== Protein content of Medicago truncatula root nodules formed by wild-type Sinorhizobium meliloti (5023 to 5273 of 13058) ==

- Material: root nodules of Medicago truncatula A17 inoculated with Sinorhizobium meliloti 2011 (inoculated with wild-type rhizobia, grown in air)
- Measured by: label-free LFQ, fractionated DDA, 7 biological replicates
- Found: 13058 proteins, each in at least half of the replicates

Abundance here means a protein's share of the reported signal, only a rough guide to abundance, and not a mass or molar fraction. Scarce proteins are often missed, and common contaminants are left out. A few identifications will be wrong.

- glnK putative nitrogen regulatory protein PII 2 from Sinorhizobium meliloti | 31 ppm
- A0A072V0E8 NADH-ubiquinone reductase complex 1 MLRQ subunit | 31 ppm
- 11426475 Cystic fibrosis transmembrane conductance regulator | 31 ppm
- 11446401 Putative polyribonucleotide nucleotidyltransferase | 31 ppm
- 11442967 DnaJ heat shock amino-terminal domain protein | 31 ppm
- 25487626 Catalytic/protein phosphatase type 2C | 31 ppm, found in 6 of 7
- 25484573 Ubiquitin carboxyl-terminal hydrolase | 31 ppm
- fabF putative 3-oxoacyl-acyl-carrier-protein synthase II from Sinorhizobium meliloti | 31 ppm
- ID:35967383 Putative DNA polymerase III,delta subunit from Sinorhizobium meliloti | 31 ppm
- A0A072W1E8 Carbohydrate esterase plant-like protein | 31 ppm
- MTR_5g078200 Glucan endo-1,3-beta-glucosidase-like protein | 31 ppm
- 25480815 Complex 1 protein, LYR family protein | 31 ppm, found in 6 of 7
- G7IWL5 Putative PWI domain, nucleotide-binding alpha-beta plait domain-containing protein | 31 ppm
- A0A072VSX4 Macrophage erythroblast attacher-like protein | 31 ppm
- 11439868 Putative Band 7 domain-containing protein | 31 ppm
- MTR_5g093770 GrpE protein homolog | 31 ppm
- 11405458 Serine hydroxymethyltransferase | 31 ppm
- MTR_6g078860 Post-GPI attachment to proteins factor 3 | 31 ppm
- G7I9K3 Carboxypeptidase | 31 ppm
- 25492610 Putative [histone H3]-lysine-36 demethylase | 31 ppm
- pdh Pyruvate dehydrogenase (acetyl-transferring) from Sinorhizobium meliloti | 31 ppm
- 11432697 Serine/threonine protein phosphatase 2A regulatory subunit | 31 ppm
- 11411154 Hydroxyproline-rich glycoprotein-like protein | 31 ppm
- 11424636 Exosome complex exonuclease RRP44 | 31 ppm
- 11433508 Lariat debranching enzyme | 31 ppm
- MTR_5g034290 Nucleic acid-binding, OB-fold-like protein | 31 ppm
- A0A072TTF9 Transmembrane protein, putative | 31 ppm
- 11433389 Putative THO complex, subunit 5 protein | 31 ppm
- rirA Transcriptional regulator of the iron limitation response from Sinorhizobium meliloti | 31 ppm
- 11408253 Eukaryotic translation initiation factor 3 subunit F | 31 ppm
- ID:35969005 Hypothetical protein from Sinorhizobium meliloti | 31 ppm
- 11413743 Putative sterol 3-beta-glucosyltransferase | 31 ppm
- ID:35966885 Putative enoyl CoA hydratase from Sinorhizobium meliloti | 31 ppm
- ID:35938130 Putative enoyl-CoA hydratase from Sinorhizobium meliloti | 31 ppm
- queF putative NADPH-dependent 7-cyano-7-deazaguanine reductase from Sinorhizobium meliloti | 31 ppm
- phaZ Intracellular PHB depolymerase from Sinorhizobium meliloti | 31 ppm
- clpS1 Putative ATP-dependent Clp protease adapter protein clpS 1 from Sinorhizobium meliloti | 31 ppm
- G7IQ64 Uncharacterized protein | 31 ppm
- G7LFS3 MACPF domain protein | 31 ppm
- I3T2A5 Vacuolar ATPase assembly protein VMA22 | 31 ppm
- ID:35967361 Putative lipoprotein from Sinorhizobium meliloti | 31 ppm
- G7J5Y4 Glyceraldehyde-3-phosphate dehydrogenase | 31 ppm
- 11446200 Calcium-dependent lipid-binding (CaLB domain) family protein | 31 ppm
- 11423056 ATP-dependent DNA helicase 2 subunit KU80 | 31 ppm
- A0A072VNR5 Putative major sperm protein (MSP) | 31 ppm
- A0A072V444 DUF4091 domain protein | 31 ppm
- 11427294 Enoyl-CoA hydratase/isomerase | 31 ppm
- A0A072VQQ2 Transmembrane protein, putative | 31 ppm
- G7JKA0 Zinc finger C-x8-C-x5-C-x3-H type protein | 31 ppm
- flaB Flagellin B from Sinorhizobium meliloti | 31 ppm
- 25492357 Carboxypeptidase | 31 ppm
- 25488993 Pyridoxal phosphate homeostasis protein | 31 ppm
- ID:35966907 Transcription regulator MarR family from Sinorhizobium meliloti | 31 ppm
- 11432469 Peptidyl-prolyl cis-trans isomerase | 31 ppm
- 11427579 Cyclin-dependent kinase | 31 ppm
- 25489853 Dual specificity phosphatase domain protein | 31 ppm
- hypQ Hydroxyproline ABC transporter ATP-binding protein from Sinorhizobium meliloti | 31 ppm
- 25487119 Calcium-dependent lipid-binding domain protein | 31 ppm
- MTR_6g022320 Peptidyl serine alpha-galactosyltransferase | 31 ppm
- 25479730 Chromosome condensation regulator RCC1 repeat protein | 31 ppm
- 11440543 Conserved oligomeric Golgi complex subunit 8 | 31 ppm
- 25499319 Membrane magnesium transporter | 31 ppm
- 11409257 28S ribosomal protein S29 | 31 ppm
- 25484132 Nuclear pore complex protein NUP214 | 31 ppm
- 11423336 Nucleic acid-binding protein, putative | 31 ppm
- 25484049 Putative riboflavin synthase | 31 ppm
- 11406928 Putative transcription factor BSD family | 31 ppm
- G7J684 Myosin heavy chain-like protein | 31 ppm
- 11414393 Breast carcinoma amplified sequence protein, putative | 31 ppm
- 11440414 WRKY family transcription factor | 31 ppm
- A0A072TKA7 Putative CAP Gly-rich domain-containing protein | 31 ppm
- 25488672 LRR and ubiquitin-like domain plant-like protein | 31 ppm
- G7J5Z3 Outer envelope pore protein | 31 ppm
- 11437418 GC-rich sequence DNA-binding factor, putative | 31 ppm
- ID:35968563 Putative cytochrome C transmembrane protein from Sinorhizobium meliloti | 31 ppm, found in 6 of 7
- 11417962 Sucrose nonfermenting 1(SNF1)-related kinase | 31 ppm
- 11441386 DNA-damage-repair/toleration protein DRT111 | 31 ppm
- 11437710 Ubiquitin-conjugating enzyme/RWD-like protein | 31 ppm
- I3T1N4 Glutathione S-transferase tau 5 | 31 ppm
- ID:35919451 ABC transporter ATP-binding protein,involved in amino acid or peptide transport from Sinorhizobium meliloti | 31 ppm
- ID:35966764 putative transmembrane protein from Sinorhizobium meliloti | 31 ppm
- G7JGS6 Cytochrome C oxidase, subunit VIb family protein | 31 ppm
- chaC Putative cation transport protein from Sinorhizobium meliloti | 31 ppm
- 11406760 Protease inhibitor/seed storage/LTP family protein | 30 ppm, found in 5 of 7
- ID:35968500 Putative uracil and uridine ABC transporter,periplasmic solute-binding protein from Sinorhizobium meliloti | 30 ppm
- 11446732 Mediator of RNA polymerase II transcription subunit 22 | 30 ppm
- MTR_4g095012 LRR receptor-like kinase | 30 ppm
- MTR_1829s0010 ATP synthase, F1 beta subunit | 30 ppm
- ID:35967890 Hypothetical protein from Sinorhizobium meliloti | 30 ppm
- 25482656 Armadillo/beta-catenin-like repeat protein | 30 ppm
- 11428338 U4/U6 small nuclear Prp3-like ribonucleoprotein | 30 ppm
- A0A072VDN8 DUF1350 family protein | 30 ppm
- 11443881 Nodule Cysteine-Rich (NCR) secreted peptide | 30 ppm
- A0A072UMA6 Phosphoribulokinase/uridine kinase-like protein | 30 ppm
- G7J6W0 Dipeptidyl peptidase IV-like protein | 30 ppm
- MTR_8g103240 Cyclin-dependent kinase | 30 ppm
- 25486073 Putative serine incorporator/TMS membrane protein | 30 ppm, found in 6 of 7
- 11413224 Uncharacterized protein | 30 ppm
- ID:35966698 hypothetical protein from Sinorhizobium meliloti | 30 ppm, found in 6 of 7
- 11406667 FRIGIDA-like protein | 30 ppm
- ID:35968849 Conserved hypothetical transmembrane protein,signal peptide from Sinorhizobium meliloti | 30 ppm
- 25487489 Plant/K8E10-2 protein | 30 ppm
- azu1 Azu1 pseudoazurin from Sinorhizobium meliloti | 30 ppm
- ID:35967851 Putative peptide-binding periplasmic ABC transporter from Sinorhizobium meliloti | 30 ppm
- 11408730 Fasciclin domain protein | 30 ppm
- MTR_7g063220 C2H2 and C2HC zinc finger protein | 30 ppm
- 11444777 Putative transcription factor WD40-like family | 30 ppm
- A0A072UUB8 Oligopeptide transporter OPT family protein | 30 ppm
- 11407325 High mobility group (HMG)-box protein | 30 ppm
- groEL3 60 kDa chaperonin from Sinorhizobium meliloti | 30 ppm
- G7K8N7 Calcium-binding EF hand protein | 30 ppm
- 11410533 DUF842 domain protein | 30 ppm
- MTR_7g009820 Polyvinylalcohol dehydrogenase-like protein | 30 ppm
- 11410449 Cullin 3B | 30 ppm
- MTR_3g063030 Bis(5-adenosyl)-triphosphatase | 30 ppm
- 11445044 Subtilisin-like serine protease | 30 ppm
- 11434958 Putative nucleotide-binding alpha-beta plait domain-containing protein | 30 ppm
- 25495221 BAH domain-containing protein | 30 ppm
- MTR_7g105100 Alpha/beta fold hydrolase | 30 ppm
- 11435321 Receptor-like kinase | 30 ppm
- 11420531 M20 peptidase acetylornithine deacetylase | 30 ppm
- 11413559 Exocyst subunit Exo70 family protein | 30 ppm
- MTR_7g074090 Transmembrane protein, putative | 30 ppm
- 11422070 Ribosomal protein S1 | 30 ppm
- A0A072U502 Putative transcription factor C3H family | 30 ppm
- 25485186 Lipid transfer protein | 30 ppm
- G7JT48 Phosphoribulokinase/uridine kinase-like protein | 30 ppm
- 25495421 tRNA (guanine(26)-N(2))-dimethyltransferase | 30 ppm
- G7L804 Elongation factor Tu (EF-Tu) GTP-binding family protein | 30 ppm
- G7IJ02 Emsy amine-terminus (ENT)/plant tudor-like domain protein | 30 ppm
- 11430677 D-glycerate dehydrogenase/hydroxypyruvate reductase | 30 ppm
- G7KYJ7 Ribosome biogenesis protein WDR12 homolog | 30 ppm
- G7JL58 PLC-like phosphodiesterase superfamily protein | 30 ppm
- 11414677 Annexin | 30 ppm
- Q2HU52 Coiled-coil vesicle tethering protein, putative | 30 ppm
- 25498524 2OG-Fe(II) oxygenase family oxidoreductase | 30 ppm
- MTR_5g025100 Kinesin-like calmodulin-binding protein | 30 ppm
- moaB putative molybdenum cofactor biosynthesis protein B from Sinorhizobium meliloti | 30 ppm
- 25487731 Putative small GTPase superfamily, P-loop containing nucleoside triphosphate hydrolase | 30 ppm
- G7IB50 Nuclear pore complex protein Nup85 | 30 ppm
- 11425826 Putative transcription factor WD40-like family | 30 ppm
- G7JLY2 Indigoidine synthase A-like protein | 30 ppm
- G7J9K5 1-aminocyclopropane-1-carboxylate oxidase | 30 ppm
- 25501457 PPR containing plant protein | 30 ppm
- 11420897 Uncharacterized protein | 30 ppm
- MTR_4g098890 Methyltransferase PMT14-like protein, putative | 30 ppm
- 25500064 50S ribosomal protein L4, bacterial/organelle protein | 30 ppm
- A0A072VAF0 Protein DETOXIFICATION | 30 ppm
- ID:35968731 Hypothetical protein from Sinorhizobium meliloti | 30 ppm, found in 6 of 7
- G7LDY1 Putative major facilitator, sugar transporter, major facilitator superfamily | 30 ppm
- 25483593 Pre-rRNA processing protein Rrp5 | 30 ppm
- A0A072V5T9 Inosine-uridine preferring nucleoside hydrolase | 30 ppm
- 11432967 Protein YIPF | 30 ppm
- 11408151 Mitogen-activated protein kinase | 30 ppm
- 11407637 Putative ATPase, AAA-type, core, AAA-type ATPase domain-containing protein | 30 ppm
- 11425596 Syntaxin of plants 122 protein | 30 ppm
- 11412462 DUF1680 domain protein | 30 ppm
- G7IW51 Splicing factor subunit | 30 ppm
- 11434768 Glucosamine 6-phosphate N-acetyltransferase | 30 ppm
- 25480632 Transmembrane 9 superfamily member | 30 ppm
- ligE Putative beta-etherase (beta-aryl ether cleaving enzyme) protein from Sinorhizobium meliloti | 30 ppm
- 25493887 Presenilin | 30 ppm
- G7KSV6 ADP-ribosylation factor GTPase-activating protein AGD10 | 30 ppm
- 11444744 DNA-directed RNA polymerase I, II | 30 ppm
- MTR_2g097670 Nucleic acid binding NABP | 30 ppm
- 11446367 BZIP family transcription factor | 30 ppm
- G7J951 Reticulon-like protein | 30 ppm
- 11407163 Uncharacterized protein | 30 ppm
- A0A072VH38 DUF7798 domain-containing protein | 30 ppm
- MTR_6g478030 Sucrose synthase | 30 ppm
- 11415700 Putative ATPase, AAA-type, core, P-loop containing nucleoside triphosphate hydrolase | 30 ppm
- 11413170 Alanyl-tRNA synthetase | 30 ppm
- 11432355 Glutathione S-transferase | 29 ppm
- 11425121 Importin beta-4 | 29 ppm
- G7KW40 Phenylalanyl-tRNA synthetase | 29 ppm
- 11443589 Papain family cysteine protease | 29 ppm
- 11421085 Paired amphipathic helix SIN3-like protein | 29 ppm
- MTR_4g118720 SNF2 family amino-terminal protein | 29 ppm
- 11420236 Putative xyloglucan 6-xylosyltransferase | 29 ppm
- MTR_4g108800 Putative ribulose-phosphate 3-epimerase | 29 ppm
- 11407356 Putative major facilitator, sugar transporter, major facilitator superfamily | 29 ppm
- 11412114 Arogenate dehydratase | 29 ppm
- 11435674 UBL5 ubiquitin-like modifier | 29 ppm
- 25499819 Plant/K21P3-8 protein, putative | 29 ppm
- miaB putative tRNA-i(6)A37 modification enzyme,2-methylthioadenine synthetase from Sinorhizobium meliloti | 29 ppm
- ID:35966621 Putative glycosyltransferase transmembrane protein from Sinorhizobium meliloti | 29 ppm
- 11446393 GRF zinc finger protein | 29 ppm
- MTR_1g093850 CHUP1-like protein | 29 ppm
- ID:35966620 putative transmembrane protein from Sinorhizobium meliloti | 29 ppm
- 25498637 Glutathione S-transferase, amino-terminal domain protein | 29 ppm
- A0A072VEV5 3-5 exonuclease | 29 ppm
- 25486298 Glycolipid transfer protein | 29 ppm
- MTR_5g075710 Putative KH domain containing protein, SPIN1 | 29 ppm
- 25491955 Putative non-specific serine/threonine protein kinase transcription factor C2H2 family | 29 ppm
- G7JES8 IQ calmodulin-binding motif protein | 29 ppm
- G7KT52 Elongation factor G, mitochondrial | 29 ppm
- ID:35916429 hypothetical protein from Sinorhizobium meliloti | 29 ppm
- xseA Putative exodeoxyribonuclease 7 large subunit from Sinorhizobium meliloti | 29 ppm
- 25502535 Hexosyltransferase | 29 ppm
- 11418865 50S ribosomal protein L22 | 29 ppm
- ctaE Putative cytochrome C oxidase subunit III transmembrane protein from Sinorhizobium meliloti | 29 ppm
- ID:35966345 putative transmembrane signal peptide protein from Sinorhizobium meliloti | 29 ppm, found in 6 of 7
- CYP72A67 Cytochrome P450 716A67 | 29 ppm
- 25492168 Outer envelope protein | 29 ppm
- A0A072V606 LRR receptor-like kinase family protein | 29 ppm
- 25482233 Nucleotide/sugar transporter family protein | 29 ppm, found in 6 of 7
- G7I9F1 Protein phosphatase 2C family protein | 29 ppm
- mltB2 Membrane-bound lytic murein transglycosylase B from Sinorhizobium meliloti | 29 ppm
- G7ICB4 ZCW7-like protein | 29 ppm
- 11415029 50S ribosomal protein L23 | 29 ppm
- MTR_0082s0040 NADH-ubiquinone oxidoreductase chain 3 | 29 ppm
- ID:35968998 hypothetical protein from Sinorhizobium meliloti | 29 ppm
- G8A2G3 Pectate lyase | 29 ppm
- ID:35968486 putative glutamate synthase small chain from Sinorhizobium meliloti | 29 ppm
- G7J922 Nascent proteinassociated complex alpha chain | 29 ppm
- 11422088 Uncharacterized protein | 29 ppm
- ID:35973342 hypothetical protein from Sinorhizobium meliloti | 29 ppm
- 25496603 Plant/F12B17-70 protein | 29 ppm
- 25495112 GHMP kinase ATP-binding protein, putative | 29 ppm
- 11438034 Putative transcription factor WD40-like family | 29 ppm
- MTR_8g009630 ABC transporter C family protein, putative | 29 ppm
- 11418478 ARM repeat CCCH-type zinc finger protein | 29 ppm
- 25479873 Putative microtubule-associated protein RP/EB | 29 ppm
- A0A072U5E2 Exportin-4 protein, putative | 29 ppm
- ID:35967744 Hypothetical protein from Sinorhizobium meliloti | 29 ppm
- 11427522 Pumilio-family RNA-binding repeatprotein | 29 ppm
- 11411357 Adenylyl cyclase | 29 ppm
- G7JAV9 Putative transcription regulator IWS1 family | 29 ppm
- G7L808 Clathrin-binding protein | 29 ppm
- A0A072VEJ0 RNase L inhibitor ABC superfamily protein, putative | 29 ppm
- 11428157 Papain family cysteine protease | 29 ppm
- 25483834 Alpha/beta fold hydrolase | 29 ppm
- ID:35935181 Putative transcriptional regulator from Sinorhizobium meliloti | 29 ppm
- 11408214 Ubiquitin-like domain CTD phosphatase | 29 ppm
- 11415048 Phosphoethanolamine N-methyltransferase | 29 ppm
- 25492782 Peptidyl-prolyl cis-trans isomerase | 29 ppm
- 11435670 Flavonoid O-methyltransferase-like protein | 29 ppm
- pcbD Putative pterin-4-alpha-carbinolamine dehydratase from Sinorhizobium meliloti | 29 ppm, found in 6 of 7
- G7ZWF8 ENTH/VHS/GAT family protein | 29 ppm
- G7L0T7 5-3 exoribonuclease | 29 ppm
- 11435164 Putative transcription factor C2H2 family | 29 ppm
- 11445404 Kunitz type trypsin inhibitor / Alpha-fucosidase | 29 ppm
- 25489690 DPP6 amino-terminal domain protein | 29 ppm
- 11407899 Acyl-CoA-binding domain protein | 29 ppm
- 11440817 Putative Galactose-binding domain-containing protein | 29 ppm
- 25482144 Maf DDB-G0281937-like protein | 29 ppm
- 25500415 Serine/threonine-protein phosphatase 2A 55 kDa regulatory subunit B | 29 ppm
- ID:35938346 hypothetical protein from Sinorhizobium meliloti | 29 ppm
- 11425780 ABC transporter B family protein | 29 ppm
- 11428801 Cytochrome b5-like heme/steroid-binding domain protein | 29 ppm, found in 6 of 7
- ID:35968045 hypothetical protein from Sinorhizobium meliloti | 29 ppm